== Chaperonin CPN60-2, mitochondrial (VIT_05s0051g00340), Vitis vinifera ==

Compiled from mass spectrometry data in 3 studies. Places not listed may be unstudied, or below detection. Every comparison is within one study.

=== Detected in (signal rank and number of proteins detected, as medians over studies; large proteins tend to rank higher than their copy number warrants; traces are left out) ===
* leaf (Vitis vinifera with Grapevine red blotch virus)	#120 of 3000 (1 study)
* leaf	#130 of 2900 (1 study)
* leaf petiole (Vitis vinifera with Grapevine red blotch virus)	#160 of 4000 (1 study)
* berry skin	#100 of 1000 (1 study)
* young leaf (Vitis vinifera with Grapevine red blotch virus)	#170 of 2400 (1 study)
* young leaf	#170 of 2400 (1 study)
* berry mesocarp	#130 of 1400 (1 study)
* berry skin (Vitis vinifera with Vitis berlandieri with Vitis riparia)	#120 of 1000 (1 study)
* leaf petiole	#290 of 3900 (1 study)
* berry skin (Vitis vinifera with Vitis labrusca)	#140 of 820 (1 study)

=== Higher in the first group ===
* Grapevine red blotch virus infection vs non-infected [leaf petioles of field-grown Gamay grapevines]: 1.6x (n=3)

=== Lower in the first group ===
* veraison vs pre-veraison [berry mesocarp of Niagara Rosada grapevine]: 1.7x (n=3)
* post-veraison vs pre-veraison [berry mesocarp of Niagara Rosada grapevine]: 1.8x (n=3)